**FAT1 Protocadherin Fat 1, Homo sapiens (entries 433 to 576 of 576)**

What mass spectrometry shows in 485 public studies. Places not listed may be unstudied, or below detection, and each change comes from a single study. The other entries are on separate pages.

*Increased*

- day 10 vs day 1 of differentiation, with IGF1, in primary human myotubes differentiated in culture from skeletal muscle myoblasts in serum-free medium: 1.7-fold (n=4)
- HPV8-E7 wild type vs empty vector, in culture supernatant of human N/TERT keratinocytes grown on fibronectin: 1.6-fold (n=6)
- wheldone (1 µM, 24 h) vs DMSO, in human OVCAR3 ovarian cancer cells: 1.6-fold (n=3)
- RMC-7977 (168 h) vs DMSO, in human PANC-1 pancreatic cancer cells: 1.8-fold (n=3)
- day 59 duct-like organoids vs day 13 pancreatic progenitors, in pancreatic cells differentiated in vitro from human embryonic stem cell line HUES8: 1.5-fold (n=3)
- day 8 vs day 0 of neuronal induction, 3D culture, in human ReNcell neural stem cells differentiated into neurons: 1.3-fold (n=2)
- day 18 vs day 0 of neuronal induction, 3D culture, in human ReNcell neural stem cells differentiated into neurons: 1.6-fold (n=2)
- 12 h after enzymatic dissociation vs undissociated monolayer, in human induced pluripotent stem cell-derived retinal pigment epithelium monolayers: 1.7-fold (n=3)
- FT671 vs DMSO, undifferentiated, in human SH-SY5Y neuroblastoma cells: quantified only in Undiff FT671 (n=3)
- retinoic acid then retinoic acid plus TPA in 10% FBS for 6 days vs undifferentiated, in human SH-SY5Y neuroblastoma cells: 3.8-fold (n=3)
- chloroquine vs untreated, in small extracellular vesicles from human triple-negative breast cancer cells: 1.6-fold (n=3)
- chloroquine vs untreated, both in MAP1LC3B knockout, in small extracellular vesicles from human triple-negative breast cancer cells: 1.9-fold (n=2)
- Nutlin-3a (24 h) vs DMSO, in parental cells, in human U2OS osteosarcoma cells: 2.1-fold (n=10)
- GRASP55 knockout vs wild type, in secreted proteins in culture medium of human WI-26 fibroblasts: 1.6-fold (n=4)
- aging vs control, in human WI-38 fibroblast cells: 1.9-fold

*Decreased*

- PeS-9 (4 µM, 48 h) vs DMSO vehicle, in human 22Rv1 prostate cancer cells: quantified only in DMSO 48 h (n=3)
- PR8 wild-type influenza A virus infection vs mock, in human A549 cells: 1.8-fold (n=6)
- A. baumannii outer membrane vesicles (100 μg/ml, 3 h) vs PBS, in human A549 lung epithelial cells: 1.4-fold (n=5)
- influenza A virus infection (18 h) vs mock, in human A549 cells: 1.9-fold (n=3)
- 24 h after induction vs uninduced, both DMSO vehicle, in chromatin fraction of human BLaER1 cells: quantified only in 0 h DMSO (n=3)
- novel reassortant OROV infection vs mock, in brain organoids derived from human induced pluripotent stem cells: 2.8-fold (n=3)
- SARS-CoV-2 infection (24 h) vs mock, in human Calu-3 cells: 1.4-fold (n=3)
- cortical organoids (BrainPhys medium) vs undifferentiated iPSCs, in 10-week cortical organoids differentiated from human induced pluripotent stem cells vs human induced pluripotent stem cells (UCLiOO017-A-1 line): 2.6-fold (n=3)
- covalent PIN1 inhibitor CL41 vs DMSO, in cultured human cells: 1.4-fold (n=2)
- covalent PIN1 inhibitor CL71 vs DMSO, in cultured human cells: 1.4-fold (n=2)
- 30 days of differentiation vs undifferentiated stem cells, in human neocortex-derived neuroepithelial stem cell cultures: 2.4-fold (n=3)
- 60 days of differentiation vs undifferentiated stem cells, in human neocortex-derived neuroepithelial stem cell cultures: 2.8-fold (n=3)
- 90 days of differentiation vs undifferentiated stem cells, in human neocortex-derived neuroepithelial stem cell cultures: 4.2-fold (n=3)
- 120 days of differentiation vs undifferentiated stem cells, in human neocortex-derived neuroepithelial stem cell cultures: 2-fold (n=2)
- 3D bioreactor vs 2D plate culture, exomeres, in conditioned medium of human DiFi colorectal cancer cells: 84-fold (n=3)
- 3D bioreactor vs 2D plate culture, supermeres, in conditioned medium of human DiFi colorectal cancer cells: quantified only in Supermere 2D (n=3)
- 40 µM berberine vs DMSO control, in human DLD-1 colon cancer cells: 2.2-fold (n=3, technical repeats)
- 20 µM berberine vs DMSO control, in human HCT116 colon cancer cells: 17-fold (n=3, technical repeats)
- AAV5 triple transfection (72 h) vs mock transfection, in human FreeStyle 293-F (HEK293) suspension cells: 2.2-fold (n=3)
- SDHA knockout vs control, in human HEK293 cells: 1.8-fold (n=3)
- serum-free substitute vs fetal bovine serum at seeding, 1 week culture, in 3D spheroids of primary human hepatocytes: 1.9-fold (n=4)
- serum-free substitute vs fetal bovine serum at seeding, 2 weeks culture, in 3D spheroids of primary human hepatocytes: 1.6-fold (n=4)
- HCMV infection (48 h) vs mock, in ZAP knockout cells, in human HFF-1 foreskin fibroblasts: 1.8-fold (n=4)
- HCMV infection (72 h) vs mock, in ZAP knockout cells, in human HFF-1 foreskin fibroblasts: 2-fold (n=4)
- narciclasine (24 h) vs DMSO, in human HMC3 microglial cells: 1.5-fold (n=3)
- hydrogen peroxide (2 h, lysed 24 h later) vs untreated, in proliferative early-passage human IMR90 lung fibroblasts: 1.7-fold (n=3)
- day 1 vs day 0 of neuronal differentiation, in H9 human embryonic stem cells differentiating into induced neurons by NGN2 induction: 1.4-fold (n=2)
- day 6 vs day 0 of neuronal differentiation, in H9 human embryonic stem cells differentiating into induced neurons by NGN2 induction: 1.4-fold (n=2)
- day 7 of neuronal induction vs undifferentiated iPSCs, in human iPSC-derived cells carrying doxycycline-inducible NGN2, cultured feeder-free: 3.9-fold (n=3)
- day 14 of neuronal induction vs undifferentiated iPSCs, in human iPSC-derived cells carrying doxycycline-inducible NGN2, cultured feeder-free: 2.3-fold (n=3)
- day 7 of neuronal differentiation vs undifferentiated iPSCs, in human KOLF2.1J iPSCs differentiated into neurons in culture: 1.7-fold (n=5)
- day 10 of neuronal differentiation vs undifferentiated iPSCs, in human KOLF2.1J iPSCs differentiated into neurons in culture: 1.7-fold (n=5)
- day 1 vs day 0 of doxycycline-induced NGN3 differentiation, in human NGN3-inducible iPSC-derived neurons (NGN3m line) differentiated in culture: quantified only in Day 0 (n=3)
- day 3 vs day 0 of doxycycline-induced NGN3 differentiation, in human NGN3-inducible iPSC-derived neurons (NGN3m line) differentiated in culture: quantified only in Day 0 (n=3)
- day 5 vs day 0 of doxycycline-induced NGN3 differentiation, in human NGN3-inducible iPSC-derived neurons (NGN3m line) differentiated in culture: quantified only in Day 0 (n=3)
- day 4 of differentiation vs day 0 iPSCs, in human Ff-I01 iPSCs differentiated into hepatocyte-like cells in 2D culture: 1.5-fold (n=2)
- apical-out suspension culture vs Matrigel culture, both in differentiation medium for 6 days, in human jejunal enteroids derived from adult stem cells: 2-fold (n=4)
- erdafitinib-resistant vs parental, in human JMSU1 bladder cancer cells: 1.5-fold (n=3)
- pitavastatin plus GGPP vs pitavastatin alone, in BRAF-inhibitor resistant cells, in human K029A melanoma cells: 1.4-fold (n=3)
- differentiation day 1 (24 h) vs proliferating myoblasts (day -1), in immortalized human KM155C25 skeletal muscle satellite cells: 1.7-fold (n=3)
- differentiation day 2 (48 h) vs proliferating myoblasts (day -1), in immortalized human KM155C25 skeletal muscle satellite cells: 1.4-fold (n=3)
- LNCaP prostate cancer cells vs benign RWPE-1 cells, both in MEM, in human LNCaP prostate cancer cells vs human RWPE-1 benign prostate epithelial cells: 1.6-fold (n=3)
- compound T (48 h) vs DMSO, in human LNCaP cells: 3.8-fold (n=3)
- CD44 siRNA knockdown vs control, in human MDA-MB-231 breast cancer cells: 1.4-fold (n=3)
- Melbourne Medium vs conventional DMEM, both in 2D culture, in human MDA-MB-231 breast cancer cells: 12-fold (n=4)
- actinomycin D (18 h) vs untreated, in human MDA-MB-231 breast cancer cells: 1.6-fold (n=5)
- BMH-21 (18 h) vs untreated, in human MDA-MB-231 breast cancer cells: 1.7-fold (n=5)
- TR-57 (150 nM, 48 h) vs DMSO vehicle, in human MDA-MB-231 triple-negative breast cancer cells: 2.6-fold (n=11)
- radioresistant vs parental (radiosensitive), in human MDA-MB-231 triple-negative breast cancer cells: 1.5-fold (n=3)
- pomalidomide (24 h) vs DMSO, in human MM.1S multiple myeloma cells: 1.4-fold (n=2)
- IGF1 supplementation vs none, day 8 of differentiation, in primary human myotubes differentiated in culture from skeletal muscle myoblasts in serum-free medium: 1.5-fold (n=4)
- IGF1 supplementation vs none, day 9 of differentiation, in primary human myotubes differentiated in culture from skeletal muscle myoblasts in serum-free medium: 1.7-fold (n=4)
- IGF1 supplementation vs none, day 10 of differentiation, in primary human myotubes differentiated in culture from skeletal muscle myoblasts in serum-free medium: 1.6-fold (n=4)
- IFN-γ (48 h) vs no IFN-γ, both with negative control siRNA, in human NCI-H1944 lung adenocarcinoma cells: 1.5-fold (n=3)
- IFN-γ (24 h) vs no IFN-γ, both with PTP4A1 siRNA, in human NCI-H1944 lung adenocarcinoma cells: 1.4-fold (n=3)
- IFN-γ (48 h) vs no IFN-γ, both with PTP4A1 siRNA, in human NCI-H1944 lung adenocarcinoma cells: 1.6-fold (n=3)
- 500 nM brequinar (7 days) vs DMSO, in human PaTu-8902 pancreatic cancer cells: 1.4-fold (n=3)
- 5 uM brequinar (7 days) vs DMSO, in human PaTu-8902 pancreatic cancer cells: 1.8-fold (n=3)
- 5 uM brequinar (24 h) vs DMSO, in human PaTu-8988T pancreatic cancer cells: 1.7-fold (n=3)
- compound T (48 h) vs DMSO, in human PC3 cells: 4.4-fold (n=3)
- diclofenac (6 h) vs untreated, in primary human hepatocytes in culture: 3.3-fold (n=3)
- rosiglitazone vs DMSO (8 days), in in vitro differentiated human SGBS adipocytes: 1.5-fold (n=3)
- 10 µM TBBPA vs DMSO (8 days), in in vitro differentiated human SGBS adipocytes: 2.2-fold (n=4)
- 10 µM TBBPS vs DMSO (8 days), in in vitro differentiated human SGBS adipocytes: 1.6-fold (n=4)
- 10 µM TCBPA vs DMSO (8 days), in in vitro differentiated human SGBS adipocytes: 1.6-fold (n=4)
- 10 µM TCBPS vs DMSO (8 days), in in vitro differentiated human SGBS adipocytes: 2-fold (n=4)
- 10-fold excess cysteine vs complete medium (24 h), in human SKBR3 cells: 1.7-fold (n=3)
- 8 days vs 0 min of differentiation, in human pluripotent stem cells differentiating into cerebral organoids: 1.4-fold (n=4)
- MZ1-resistant vs parental, in human SUM159 breast cancer cells: 1.8-fold (n=4)
- hypoxia vs normoxia, both at pH 6.4, in human SW1222 colorectal cancer cells: 1.9-fold (n=3)
- acidic pH 6.4 vs pH 7.4, both in hypoxia, in human SW1222 colorectal cancer cells: 2.7-fold (n=3)
- 40 nM bis-HTE-dd-cGAMP for 18 h vs untreated, in human THP-1 monocytic cells: 1.6-fold (n=4)
- MVA infection (12 h) vs mock-infected (12 h), in PMA-differentiated human THP-1 macrophages: 1.9-fold (n=2)
- MVA infection with cytosine arabinoside (12 h) vs mock-infected (12 h), in PMA-differentiated human THP-1 macrophages: 2-fold (n=2)

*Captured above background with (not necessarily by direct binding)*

- FLAG-SPSB1 pull-down vs empty vector pull-down, in anti-FLAG pull-downs from human 293FT cells: quantified only in SPSB1 bait (n=4)
- CD9-TurboID vs cytosolic TurboID, 30 min biotin, in streptavidin pull-downs of biotinylated proteins from CD9-knockout human A549 lung epithelial cells: quantified only in CD9 uninfected 30 min (n=3)
- CD9-TurboID vs cytosolic TurboID, 60 min biotin, in streptavidin pull-downs of biotinylated proteins from CD9-knockout human A549 lung epithelial cells: quantified only in CD9 uninfected 60 min (n=3)
- TMEM192-HA Lyso-IP of wild type cells vs cells without HA tag, in anti-HA Lyso-IP from human ARPE19 cells: quantified only in wild type (n=4)
- furan-biotin BF with NBS oxidation vs DMSO only, in avidin pull-downs from cultured human epithelial cells surface-labelled on ice: quantified only in BF + NBS (n=3)
- furan-biotin BF6 with NBS oxidation vs DMSO only, in avidin pull-downs from cultured human epithelial cells surface-labelled on ice: quantified only in BF6 + NBS (n=3)
- EZH2 pull-down vs IgG control, in anti-EZH2 pull-downs from human DIPG007 diffuse midline glioma cells vs anti-IgG control pull-downs from human DIPG007 diffuse midline glioma cells: quantified only in EZH2 IP (n=3)
- anti-PDZD8 immunoprecipitation vs no-antibody control, in immunoprecipitates from DSP-crosslinked human HCT116 cells: 11-fold (n=3)
- anti-Protrudin immunoprecipitation vs no-antibody control, in immunoprecipitates from DSP-crosslinked human HCT116 cells: 20-fold (n=3)
- FLAG-BAD pull-down vs empty vector pull-down, in anti-FLAG pull-downs from human HCT116 colon cancer cells: 2.5-fold (n=6)
- anti-p62 immunoprecipitation vs IgG control, trisomy 13 cells with bafilomycin A1, in immunoprecipitates from human HCT116 colon carcinoma cells: quantified only in 13/3 p62 BafA1 (n=4)
- TurboID-TMEM192 vs cytosolic TurboID-NES, both after starvation and replenishment, in streptavidin pull-downs of biotinylated proteins from human Flp-In T-REx 293 cells expressing TurboID fusions: 2.7-fold (n=3)
- biotinylated glycoproteins vs non-biotinylated background, TECPR2 mutant cells, in cell surface of human 293T cells: 72-fold (n=4)
- FLAG-BAD pull-down vs empty vector pull-down, in anti-FLAG pull-downs from human HKE3 colon cancer cells: 2.4-fold (n=6)
- POU5F1B-HA pull-down vs GFP control, in anti-HA pull-downs from human HT29 colorectal cancer cells with doxycycline-induced transgene: 3.9-fold (n=3)
- TLR7 probe vs IgG control, in streptavidin pull-downs of cell-surface proximity-labelled human MEL562 melanoma cells: quantified only in TLR7 probe (n=3)
- Ac4GalNAz-labelled pull-down vs vehicle (DMSO) pull-down, in streptavidin pull-downs of newly synthesized extracellular matrix proteins from human NCI-H358 lung carcinoma cells grown in decellularized rat lung scaffolds: quantified only in scaffold Ac4GalNAz (n=3)
- Ac4GalNAz-labelled pull-down vs vehicle (DMSO) pull-down, in streptavidin pull-downs of newly synthesized extracellular matrix proteins from human NCI-H358 lung carcinoma cell tumoroids: quantified only in tumoroid Ac4GalNAz (n=4)
- endocytosed biotinylated capture vs control capture, hypoxia, in streptavidin pull-downs from patient-derived glioblastoma culture U3047MG: 4.2-fold (n=3)
- StcE E447D pull-down vs unenriched lysate, in StcE E447D mucin pull-downs from human SK-BR-3 breast cancer cell lysate vs human SK-BR-3 breast cancer cell lysate: 27-fold (n=3)
- G3BP1-APEX vs NES-APEX pull-down, both with DMSO and arsenate stress, in streptavidin pull-downs of APEX-biotinylated proteins from tetracycline-induced human U2OS cells under sodium arsenate stress: 2.7-fold (n=3)
- G3BP1-APEX vs NES-APEX pull-down, both with QUMA-1 and arsenate stress, in streptavidin pull-downs of APEX-biotinylated proteins from tetracycline-induced human U2OS cells under sodium arsenate stress: 3.9-fold (n=4)

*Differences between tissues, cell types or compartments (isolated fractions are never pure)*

- late vs early endosomes, infected without amphotericin B, in Homo sapiens A549 cells: 2.3-fold lower (n=3)
- P3 subpopulation vs unfractionated bulk sEVs, in Homo sapiens cardiac progenitor cells extracellular vesicles: 2.3-fold higher (n=4)
- P1 vs P2 subpopulation, in small extracellular vesicles from human cardiac progenitor cell cultures, SEC-separated: 1.5-fold lower (n=4)
- P3 vs P2 subpopulation, in small extracellular vesicles from human cardiac progenitor cell cultures, SEC-separated: 1.7-fold higher (n=4)
- foreskin fibroblasts vs H9 embryonic stem cells, in Homo sapiens: 1.5-fold higher (n=3)
- foreskin fibroblasts vs HS980 embryonic stem cells, in Homo sapiens: 1.6-fold higher (n=3)
- nuclear vs cytoplasmic fraction, mock-infected, in Homo sapiens foreskin fibroblasts: 4.2-fold higher (n=3)
- HCT116 vs HCT15 cells, both with BSA vehicle, in Homo sapiens: 3.7-fold lower (n=6)
- microsomes vs cell lysate, in human HEK293T cells expressing cleavable epitope-tagged REEP5: 2.2-fold higher (n=3)
- microsomes vs cell lysate, in human HEK293T cells expressing cleavable epitope-tagged SEC61b: 1.8-fold higher (n=3)
- HepG2 cells vs PH5CH hepatocytes, in Homo sapiens: 1.6-fold higher (n=3)
- HT-29 cells vs iPSCs, in Homo sapiens: 3.6-fold higher (n=3)
- 100,000 g pellet vs 10,000 g pellet, in extracellular vesicles from conditioned medium of human Jurkat cells: 2.7-fold higher (n=3)
- RKO cells vs iPSCs, in Homo sapiens: 1.5-fold lower (n=3)
- extracellular vesicles vs whole cell lysate, in Homo sapiens trophectoderm stem cells: quantified only in EVs (n=6)

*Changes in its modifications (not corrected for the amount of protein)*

- S4235 phosphorylation (Q14517): vvDD-IL2 vaccinia virus infection vs mock, in human PANC-1 pancreatic carcinoma cells: 2.1-fold higher (n=4)
- S4272 phosphorylation (Q14517): 10% serum (10 min) vs untreated, in human cardiac myocytes (HCM) in culture: 1.9-fold higher (n=4)
- S4272 phosphorylation (Q14517): 10% serum (10 min) vs untreated, in human HaCaT cells: 3.2-fold higher (n=4)
- S4303 phosphorylation (Q14517): 10% serum (10 min) vs untreated, in human ML-1 cells: 2.6-fold higher (n=4)
- S4316 phosphorylation (Q14517): 10% serum (10 min) vs untreated, in human DLD-1 cells: 53-fold higher (n=4)
- S4353 phosphorylation (Q14517): 10% serum (10 min) vs untreated, in human BT-474 cells: 5-fold lower (n=4)
- S4353 phosphorylation (Q14517): 10% serum (10 min) vs untreated, in human DLD-1 cells: 1.7-fold higher (n=4)
- S4353 phosphorylation (Q14517): 10% serum (10 min) vs untreated, in human ML-1 cells: 2.5-fold higher (n=4)
- S4353 phosphorylation (Q14517): vvDD-IL2 vaccinia virus infection vs mock, in human PANC-1 pancreatic carcinoma cells: 2.2-fold higher (n=4)
- S4357 phosphorylation (Q14517): 10% serum (10 min) vs untreated, in human DLD-1 cells: 14-fold higher (n=4)
- S4473 phosphorylation (Q14517): cisplatin for 24 h vs untreated, V5-CT45 cells, in human OVCAR5 ovarian cancer cells: 2.1-fold lower (n=4)
- S4473 phosphorylation (Q14517): vvDD-IL2 vaccinia virus infection vs mock, in human PANC-1 pancreatic carcinoma cells: 1.3-fold higher (n=4)
- S4473 phosphorylation (Q14517): okadaic acid vs untreated, in human retinal pigment epithelial cells: 1.6-fold higher (n=3)
- S4473 phosphorylation (Q14517): DYRK1A(WT)-SFB overexpression vs parental, in human RPE-1 retinal pigment epithelial cells: 1.9-fold higher (n=4)
- S4473 phosphorylation (Q14517): kinase-dead DYRK1A(K188R)-SFB vs wild-type DYRK1A-SFB overexpression, in human RPE-1 retinal pigment epithelial cells: 1.7-fold lower (n=4)
- S4476 phosphorylation (Q14517): DYRK1A(WT)-SFB overexpression vs parental, in human RPE-1 retinal pigment epithelial cells: 1.4-fold higher (n=4)
- S4476 phosphorylation (Q14517): kinase-dead DYRK1A(K188R)-SFB vs wild-type DYRK1A-SFB overexpression, in human RPE-1 retinal pigment epithelial cells: 1.3-fold lower (n=4)
- Y154 phosphorylation (Q14517): 10% serum (10 min) vs untreated, in human ML-1 cells: 21-fold higher (n=4)